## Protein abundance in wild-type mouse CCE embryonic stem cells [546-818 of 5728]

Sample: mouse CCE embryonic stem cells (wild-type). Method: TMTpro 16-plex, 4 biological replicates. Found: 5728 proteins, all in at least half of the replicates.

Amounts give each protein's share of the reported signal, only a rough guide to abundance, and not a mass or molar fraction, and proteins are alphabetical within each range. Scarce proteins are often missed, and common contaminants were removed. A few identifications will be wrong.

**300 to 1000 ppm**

| gene name | accession |
| --- | --- |
| Actr3 | Q99JY9 |
| Adss2 | P46664 |
| Afdn | Q9QZQ1 |
| Ap1b1 | O35643 |
| Api5 | O35841 |
| Arcn1 | Q5XJY5 |
| Atp5pd | Q9DCX2 |
| Atp5po | Q9DB20 |
| Bzw2 | Q91VK1 |
| Cdc37 | Q61081 |
| Cfl2 | P45591 |
| Clic4 | Q9QYB1 |
| Cnn3 | Q9DAW9 |
| Cobl | Q5NBX1 |
| Ctnnd1 | P30999 |
| Cyb5r3 | Q9DCN2 |
| Ddx1 | Q91VR5 |
| Dnaja1 | P63037 |
| Dnajc7 | Q9QYI3 |
| Dnajc8 | Q6NZB0 |
| Dnm1l | Q8K1M6 |
| Eif2a | Q8BJW6 |
| Eif3f | Q9DCH4 |
| Eif4g2 | Q62448 |
| Eno2 | P17183 |
| Fh | P97807 |
| Fkbp5 | Q64378 |
| Flnc | Q8VHX6 |
| Ganab | Q8BHN3 |
| Grpel1 | Q99LP6 |
| Gspt1 | Q8R050 |
| Gstp1 | P19157 |
| Hat1 | Q8BY71 |
| Hcfc1 | Q61191 |
| Hdac1 | O09106 |
| Hmgcs1 | Q8JZK9 |
| Hnrnpul2 | Q00PI9 |
| Hyou1 | Q9JKR6 |
| Ide | Q9JHR7 |
| Itga6 | Q61739 |
| Itgb1 | P09055 |
| Krt8 | P11679 |
| Ktn1 | Q61595 |
| Lasp1 | Q61792 |
| Map4 | P27546 |
| Mif | P34884 |
| Mta2 | Q9R190 |
| Mthfd2 | P18155 |
| Mtrex | Q9CZU3 |
| Niban1 | Q3UW53 |
| Pdhb | Q9D051 |
| Pfas | Q5SUR0 |
| Polr2a | P08775 |
| Polr2b | Q8CFI7 |
| Ppp2cb | P62715 |
| Prep | Q9QUR6 |
| Psma2 | P49722 |
| Psma8 | Q9CWH6 |
| Psmb4 | P99026 |
| Psmd5 | Q8BJY1 |
| Rab10 | P61027 |
| Rab11b | P46638 |
| Rab14 | Q91V41 |
| Rab35 | Q6PHN9 |
| Rhoa | Q9QUI0 |
| Rpl29 | P47915 |
| Rps6ka1 | P18653 |
| Rrm2 | P11157 |
| Smc1a | Q9CU62 |
| Sod2 | P09671 |
| Srrt | Q99MR6 |
| Srsf4 | Q8VE97 |
| Srsf7 | Q8BL97 |
| Supt16h | Q920B9 |
| Supt5h | O55201 |
| Top2a | Q01320 |
| Trip12 | G5E870 |
| U2af2 | P26369 |
| Uqcrc2 | Q9DB77 |
| Vps35 | Q9EQH3 |

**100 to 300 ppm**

| gene name | accession |
| --- | --- |
| Acadm | P45952 |
| Acads | Q07417 |
| Actl6a | Q9Z2N8 |
| Adprh | P54923 |
| Ahcyl1 | Q80SW1 |
| Ahcyl2 | Q68FL4 |
| Ak2 | Q9WTP6 |
| Aldh9a1 | Q9JLJ2 |
| Anln | Q8K298 |
| Anxa6 | P14824 |
| Ap2m1 | P84091 |
| Apex1 | P28352 |
| Arf4 | P61750 |
| Arf5 | P84084 |
| Arhgdia | Q99PT1 |
| Atp5pb | Q9CQQ7 |
| Atp6v1a | P50516 |
| Atxn10 | P28658 |
| Bag6 | Q9Z1R2 |
| Blmh | Q8R016 |
| Btf3l4 | Q9CQH7 |
| Cap1 | P40124 |
| Capza1 | P47753 |
| Capza2 | P47754 |
| Cat | P24270 |
| Cdk2 | P97377 |
| Cdv3 | Q4VAA2 |
| Ckap5 | A2AGT5 |
| Ckb | Q04447 |
| Clta | O08585 |
| Cluh | Q5SW19 |
| Cnbp | P53996 |
| Cndp2 | Q9D1A2 |
| Cnot1 | Q6ZQ08 |
| Copg1 | Q9QZE5 |
| Cops4 | O88544 |
| Csnk2a1 | Q60737 |
| Csnk2b | P67871 |
| Ctnnb1 | Q02248 |
| Cttn | Q60598 |
| Cul1 | Q9WTX6 |
| Cul2 | Q9D4H8 |
| Ddost | O54734 |
| Ddx42 | Q810A7 |
| Ddx46 | Q569Z5 |
| Dek | Q7TNV0 |
| Dhfr | P00375 |
| Dlat | Q8BMF4 |
| Dnaja2 | Q9QYJ0 |
| Dnm2 | P39054 |
| Dnmt1 | P13864 |
| Dtymk | P97930 |
| Echs1 | Q8BH95 |
| Edc4 | Q3UJB9 |
| Ehd3 | Q9QXY6 |
| Eif3j2 | Q66JS6 |
| Eif3k | Q9DBZ5 |
| Eif4e | P63073 |
| Elavl1 | P70372 |
| Elob | P62869 |
| Epb41l2 | O70318 |
| Epha2 | Q03145 |
| Erp29 | P57759 |
| Etfb | Q9DCW4 |
| Farsa | Q8C0C7 |
| Fen1 | P39749 |
| Fkbp9 | Q9Z247 |
| G6pdx | Q00612 |
| Gdi1 | P50396 |
| Gfm1 | Q8K0D5 |
| Glg1 | Q61543 |
| Glod4 | Q9CPV4 |
| Glrx3 | Q9CQM9 |
| Gtf2i | Q9ESZ8 |
| Hadh | Q61425 |
| Hadha | Q8BMS1 |
| Hdgfl2 | Q3UMU9 |
| Hells | Q60848 |
| Hk1 | P17710 |
| Hnrnpa0 | Q9CX86 |
| Hsd17b4 | P51660 |
| Huwe1 | Q7TMY8 |
| Idh3g | P70404 |
| Ilf2 | Q9CXY6 |
| Ilf3 | Q9Z1X4 |
| Isyna1 | Q9JHU9 |
| Jup | Q02257 |
| Kif11 | Q6P9P6 |
| Lamc1 | P02468 |
| Larp1 | Q6ZQ58 |
| Ldhb | P16125 |
| Lonp1 | Q8CGK3 |
| Lrpprc | Q6PB66 |
| Lta4h | P24527 |
| Mad2l1 | Q9Z1B5 |
| Mapre1 | Q61166 |
| Mtch2 | Q791V5 |
| Mtco2 | P00405 |
| Myef2 | Q8C854 |
| Ndufs1 | Q91VD9 |
| Nsfl1c | Q9CZ44 |
| Nup155 | Q99P88 |
| Nup98 | Q6PFD9 |
| Pacsin2 | Q9WVE8 |
| Pdap1 | Q3UHX2 |
| Pfdn2 | O70591 |
| Pfkm | P47857 |
| Pin1 | Q9QUR7 |
| Pklr | P53657 |
| Plaa | P27612 |
| Pmpca | Q9DC61 |
| Pnp | P23492 |
| Polr2e | Q80UW8 |
| Por | P37040 |
| Ppat | Q8CIH9 |
| Ppp1ca | P62137 |
| Ppp1cb | P62141 |
| Ppp1r12a | Q9DBR7 |
| Ppwd1 | Q8CEC6 |
| Prdx3 | P20108 |
| Prdx6 | O08709 |
| Prkcsh | O08795 |
| Prps2 | Q9CS42 |
| Prrc2c | Q3TLH4 |
| Psma5 | Q9Z2U1 |
| Psmb2 | Q9R1P3 |
| Psmb3 | Q9R1P1 |
| Psmd14 | O35593 |
| Psmd8 | Q9CX56 |
| Psme3 | P61290 |
| Qdpr | Q8BVI4 |
| Rab6a | P35279 |
| Rab6b | P61294 |
| Raly | Q64012 |
| Rhoc | Q62159 |
| Rif1 | Q6PR54 |
| Rpa1 | Q8VEE4 |
| Rpl22 | P67984 |
| Rpl38 | Q9JJI8 |
| Rplp2 | P99027 |
| Rpn2 | Q9DBG6 |
| Rps23 | P62267 |
| Rps29 | P62274 |
| Rrp12 | Q6P5B0 |
| Rsl1d1 | Q8BVY0 |
| Rtcb | Q99LF4 |
| RTRAF | Q9CQE8 |
| Sarnp | Q9D1J3 |
| Sec31a | Q3UPL0 |
| Septin1 | P42209 |
| Septin11 | Q8C1B7 |
| Sf3a1 | Q8K4Z5 |
| Sf3a3 | Q9D554 |
| Sh3gl1 | Q62419 |
| Smarca4 | Q3TKT4 |
| Smarca5 | Q91ZW3 |
| Smarcad1 | Q04692 |
| Snrpa | Q62189 |
| Snrpd2 | P62317 |
| Snx2 | Q9CWK8 |
| Snx5 | Q9D8U8 |
| Spr | Q64105 |
| Srp54 | P14576 |
| Srp68 | Q8BMA6 |
| Srrm2 | Q8BTI8 |
| Ssrp1 | Q08943 |
| Stmn2 | P55821 |
| Tcerg1 | Q8CGF7 |
| Thrap3 | Q569Z6 |
| Tjp1 | P39447 |
| Tmpo | Q61033 |
| Tnpo2 | Q99LG2 |
| Tomm34 | Q9CYG7 |
| Tpm4 | Q6IRU2 |
| Twf1 | Q91YR1 |
| Txlna | Q6PAM1 |
| Txnl1 | Q8CDN6 |
| U2af1 | Q9D883 |
| Ubap2l | Q80X50 |
| Ube2d3 | P61079 |
| Ube2k | P61087 |
| Ube2m | P61082 |
| Ube2v2 | Q9D2M8 |
| Upp1 | P52624 |
| Uso1 | Q9Z1Z0 |
| Usp5 | P56399 |
| Vbp1 | P61759 |
| Wdhd1 | P59328 |
| Wdr5 | P61965 |
| Xpo5 | Q924C1 |
| Xrcc6 | P23475 |
| Ybx1 | P62960 |
| Ybx3 | Q9JKB3 |